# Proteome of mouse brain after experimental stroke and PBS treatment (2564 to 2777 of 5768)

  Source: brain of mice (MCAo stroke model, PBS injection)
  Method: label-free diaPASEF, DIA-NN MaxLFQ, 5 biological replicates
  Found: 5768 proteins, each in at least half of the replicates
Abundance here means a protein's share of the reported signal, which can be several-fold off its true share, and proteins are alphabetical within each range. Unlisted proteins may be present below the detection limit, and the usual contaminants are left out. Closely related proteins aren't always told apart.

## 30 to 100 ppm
  Abcb8 (Mitochondrial potassium channel ATP-binding subunit)
  Abhd6 (Monoacylglycerol lipase ABHD6)
  Acadsb (Short/branched chain specific acyl-CoA dehydrogenase, mitochondrial)
  Adgra1 (Adhesion G protein-coupled receptor A1)
  Adgrl1 (Adhesion G protein-coupled receptor L1)
  Agpat3 (1-acyl-sn-glycerol-3-phosphate acyltransferase gamma)
  Aida (Axin interactor, dorsalization-associated protein)
  Aifm3 (Apoptosis-inducing factor 3)
  Aimp1 (Aminoacyl tRNA synthase complex-interacting multifunctional protein 1)
  Aldh3a2 (Aldehyde dehydrogenase family 3 member A2)
  Amdhd2 (N-acetylglucosamine-6-phosphate deacetylase)
  Apool (MICOS complex subunit Mic27)
  Arcn1 (Coatomer subunit delta)
  Arf2 (ADP-ribosylation factor 2)
  Arfgef3 (Brefeldin A-inhibited guanine nucleotide-exchange protein 3)
  Arhgef6/Arhgef7 (Rho guanine nucleotide exchange factor 6)
  Asphd1 (Aspartate beta-hydroxylase domain-containing protein 1)
  Atox1 (Copper transport protein ATOX1)
  Brd3/Brd4 (Bromodomain-containing protein 3)
  Ca14 (Carbonic anhydrase 14)
  Cad (Multifunctional protein CAD)
  Camsap3 (Calmodulin-regulated spectrin-associated protein 3)
  Caprin1 (Caprin-1)
  Ccdc136 (Coiled-coil domain-containing protein 136)
  Ccdc22 (Coiled-coil domain-containing protein 22)
  Cct6b (T-complex protein 1 subunit zeta-2)
  Cdk5rap2 (CDK5 regulatory subunit-associated protein 2)
  Chek1 (Serine/threonine-protein kinase Chk1)
  Chkb (Choline/ethanolamine kinase)
  Clip3 (CAP-Gly domain-containing linker protein 3)
  Clptm1l (Lipid scramblase CLPTM1L)
  Cnnm1 (Metal transporter CNNM1)
  Cnot1 (CCR4-NOT transcription complex subunit 1)
  Commd2 (COMM domain-containing protein 2)
  Commd3 (COMM domain-containing protein 3)
  Cpne2 (Copine-2)
  Crtc1 (CREB-regulated transcription coactivator 1)
  Cryzl1 (Quinone oxidoreductase-like protein 1)
  Cstf1 (Cleavage stimulation factor subunit 1)
  Cul1 (Cullin-1)
  Cybc1 (Cytochrome b-245 chaperone 1)
  Dap3 (Small ribosomal subunit protein mS29)
  Dcun1d2 (DCN1-like protein 2)
  Ddx23 (RNA helicase)
  Dennd11 (DENN domain-containing protein 11)
  Dennd1a (DENN domain-containing protein 1A)
  Denr (Density-regulated protein)
  Dip2b (Disco-interacting protein 2 homolog B)
  Dkc1 (H/ACA ribonucleoprotein complex subunit DKC1)
  Dnajb6 (DnaJ homolog subfamily B member 6)
  Dnajc13 (DnaJ heat shock protein family (Hsp40) member C13)
  Dock7 (Dedicator of cytokinesis protein 7)
  Dpp8 (Dipeptidyl peptidase 8)
  Drg2 (Developmentally-regulated GTP-binding protein 2)
  Dtnb/Dtna (Dystrobrevin beta)
  Eid2 (EP300-interacting inhibitor of differentiation 2)
  Eif3h (Eukaryotic translation initiation factor 3 subunit H)
  Elavl4 (ELAV-like protein 4)
  Eml1 (Echinoderm microtubule-associated protein-like 1)
  Eri3 (ERI1 exoribonuclease 3)
  Fads2 (Acyl-CoA 6-desaturase)
  Fnbp1 (Formin-binding protein 1)
  Fyn (Tyrosine-protein kinase Fyn)
  G3bp1 (Ras GTPase-activating protein-binding protein 1)
  Gabarapl2 (Gamma-aminobutyric acid receptor-associated protein-like 2)
  Gak (Cyclin-G-associated kinase)
  Gale (UDP-glucose 4-epimerase)
  Garnl3 (GTPase-activating Rap/Ran-GAP domain-like protein 3)
  Gba1 (Lysosomal acid glucosylceramidase)
  Gclc (Glutamate--cysteine ligase catalytic subunit)
  Gga3 (ADP-ribosylation factor-binding protein GGA3)
  Glb1 (Beta-galactosidase)
  Gltp (Glycolipid transfer protein)
  Gmppa (Mannose-1-phosphate guanylyltransferase regulatory subunit alpha)
  Gng4 (Guanine nucleotide-binding protein G(I)/G(S)/G(O) subunit gamma-4)
  Gosr2 (Golgi SNAP receptor complex member 2)
  Gpsm2 (G-protein-signaling modulator 2)
  Gskip (GSK3B-interacting protein)
  Gstm6 (Glutathione S-transferase Mu 6)
  Heatr5b (HEAT repeat-containing protein 5B)
  Hemk2 (Methyltransferase HEMK2)
  Herc2 (E3 ubiquitin-protein ligase HERC2)
  Hnrnph3 (Heterogeneous nuclear ribonucleoprotein H3)
  Hpx (Hemopexin)
  Hsd17b12 (Very-long-chain 3-oxoacyl-CoA reductase)
  Ift27 (Intraflagellar transport protein 27 homolog)
  Ilk (Scaffold protein ILK)
  Itsn2 (Intersectin-2)
  Jph3 (Junctophilin-3)
  Kcnip4 (Kv channel-interacting protein 4)
  Kifbp (KIF-binding protein)
  Lama2 (Laminin subunit alpha-2)
  Lamtor1 (Ragulator complex protein LAMTOR1)
  Lrfn5 (Leucine-rich repeat and fibronectin type-III domain-containing protein 5)
  Lrrc58 (Leucine-rich repeat-containing protein 58)
  Macrod1 (ADP-ribose glycohydrolase MACROD1)
  Maged1 (Melanoma-associated antigen D1)
  Map2k2 (Dual specificity mitogen-activated protein kinase kinase 2)
  Mars2 (Methionine--tRNA ligase, mitochondrial)
  Mfge8 (Lactadherin)
  Mms19 (MMS19 nucleotide excision repair protein homolog)
  Mrpl13 (Large ribosomal subunit protein uL13m)
  Mrpl15 (Large ribosomal subunit protein uL15m)
  Mrps35 (Small ribosomal subunit protein mS35)
  Mrtfb (Myocardin-related transcription factor B)
  Msi2 (RNA-binding protein Musashi homolog 2)
  Mta2 (Metastasis-associated protein MTA2)
  Mterf2 (Transcription termination factor 2, mitochondrial)
  Mtx3 (Metaxin)
  Myl6b (Myosin light chain 6B)
  Myo1h (Unconventional myosin-Ih)
  Naa50 (N-alpha-acetyltransferase 50)
  Nans (N-acetylneuraminate-9-phosphate synthase)
  Nat14 (Probable N-acetyltransferase 14)
  Ndufa11 (NADH dehydrogenase [ubiquinone] 1 alpha subcomplex subunit 11)
  Nudt7 (Peroxisomal coenzyme A diphosphatase NUDT7)
  Nwd2 (NACHT and WD repeat domain-containing protein 2)
  Ogfr (Opioid growth factor receptor)
  Osbpl2 (Oxysterol-binding protein-related protein 2)
  Pabpc4 (Polyadenylate-binding protein)
  Pcdh9 (Protocadherin 9)
  Peak1 (Inactive tyrosine-protein kinase PEAK1)
  Pex14 (Peroxisomal membrane protein PEX14)
  Pfas (Phosphoribosylformylglycinamidine synthase)
  Pfdn2 (Prefoldin subunit 2)
  Pgam2 (Phosphoglycerate mutase 2)
  Pgm2 (Phosphopentomutase)
  Pgrmc2 (Membrane-associated progesterone receptor component 2)
  Pisd (Phosphatidylserine decarboxylase proenzyme, mitochondrial)
  Pithd1 (PITH domain-containing protein 1)
  Plpp3 (Phospholipid phosphatase 3)
  Plxdc2 (Plexin domain-containing protein 2)
  Poldip2 (Polymerase delta-interacting protein 2)
  Ppat (Amidophosphoribosyltransferase)
  Ppp1r16a (Protein phosphatase 1 regulatory subunit 16A)
  Ppp2r5a (Serine/threonine-protein phosphatase 2A 56 kDa regulatory subunit alpha isoform)
  Ppp6r2 (Serine/threonine-protein phosphatase 6 regulatory subunit 2)
  Prkaa1 (5'-AMP-activated protein kinase catalytic subunit alpha-1)
  Prmt5 (Protein arginine N-methyltransferase 5)
  Prp4k (Serine/threonine-protein kinase PRP4 homolog)
  Prpf6 (Pre-mRNA-processing factor 6)
  Psmd10 (26S proteasome non-ATPase regulatory subunit 10)
  Ptcd3 (Small ribosomal subunit protein mS39)
  Ptgfrn (Prostaglandin F2 receptor negative regulator)
  Ptpre (Receptor-type tyrosine-protein phosphatase epsilon)
  Ptprn (Receptor-type tyrosine-protein phosphatase-like N)
  Ptprt (Receptor-type tyrosine-protein phosphatase T)
  Puf60 (Poly(U)-binding-splicing factor PUF60)
  Pyurf (Protein preY, mitochondrial)
  Q8C3W1 (Uncharacterized protein C1orf198 homolog)
  Rab23 (Ras-related protein Rab-23)
  Rab27b (Ras-related protein Rab-27B)
  Rab6b (Ras-related protein Rab-6B)
  Rab8b (Ras-related protein Rab-8B)
  Rap2c (Ras-related protein Rap-2c)
  Rasa1 (RAS p21 protein activator 1)
  Rb1cc1 (RB1-inducible coiled-coil protein 1)
  Rbp1 (Retinol-binding protein 1)
  Rgs12 (Regulator of G-protein signaling 12)
  Rgs14 (Regulator of G-protein signaling 14)
  Robo2 (Roundabout homolog 2)
  Rps17 (Small ribosomal subunit protein eS17)
  Rps21 (Small ribosomal subunit protein eS21)
  Rptor (Regulatory-associated protein of mTOR)
  Sarnp (SAP domain-containing ribonucleoprotein)
  Scamp3 (Secretory carrier-associated membrane protein 3)
  Scly (Selenocysteine lyase)
  Scn3b (Sodium channel regulatory subunit beta-3)
  Sec11c (Signal peptidase complex catalytic subunit SEC11C)
  Serpina1a (Alpha-1-antitrypsin 1-1)
  Sf3a1 (Splicing factor 3A subunit 1)
  Sf3b2 (Splicing factor 3B subunit 2)
  Slc22a23 (Solute carrier family 22 member 23)
  Slc25a10 (Mitochondrial dicarboxylate carrier)
  Slc25a16 (Solute carrier family 25 member 16)
  Slc4a7 (Sodium bicarbonate cotransporter 3)
  Slc6a17 (Sodium-dependent neutral amino acid transporter SLC6A17)
  Sltm (SAFB-like transcription modulator)
  Snrpb2 (U2 small nuclear ribonucleoprotein B'')
  Sntb2 (Beta-2-syntrophin)
  Snx15 (Sorting nexin-15)
  Snx21 (Sorting nexin-21)
  Srrm1 (Serine/arginine repetitive matrix protein 1)
  Stambp (STAM-binding protein)
  Stat1 (Signal transducer and activator of transcription 1)
  Strada (STE20-related kinase adapter protein alpha)
  Stt3b (Dolichyl-diphosphooligosaccharide--protein glycosyltransferase subunit STT3B)
  Stum (Protein stum homolog)
  Synrg (Synergin gamma)
  Tbc1d10a (TBC1 domain family member 10A)
  Tenm2 (Teneurin-2)
  Tex2 (Testis-expressed protein 2)
  Tigar (Fructose-2,6-bisphosphatase TIGAR)
  Tmx1 (Thioredoxin-related transmembrane protein 1)
  Tnpo2 (Transportin-2)
  Trappc4 (Trafficking protein particle complex subunit 4)
  Txndc12 (Thioredoxin domain-containing protein 12)
  Uap1l1 (UDP-N-acetylhexosamine pyrophosphorylase-like protein 1)
  Uba3 (NEDD8-activating enzyme E1 catalytic subunit)
  Ube2k (Ubiquitin-conjugating enzyme E2 K)
  Ubqln1 (Ubiquilin-1)
  Uchl3 (Ubiquitin carboxyl-terminal hydrolase isozyme L3)
  Ufd1 (Ubiquitin recognition factor in ER-associated degradation protein 1)
  Uqcc5 (Ubiquinol-cytochrome c reductase complex assembly factor 5)
  Vamp1 (Vesicle-associated membrane protein 1)
  Vat1 (Synaptic vesicle membrane protein VAT-1 homolog)
  Vcam1 (Vascular cell adhesion protein 1)
  Vcpip1 (Deubiquitinating protein VCPIP1)
  Vgf (Neurosecretory protein VGF)
  Vps13c (Intermembrane lipid transfer protein VPS13C)
  Wdfy3 (WD repeat and FYVE domain-containing protein 3)
  Wdr45b (WD repeat domain phosphoinositide-interacting protein 3)
  Wdr77 (Methylosome protein WDR77)
  Zdhhc5 (Palmitoyltransferase ZDHHC5)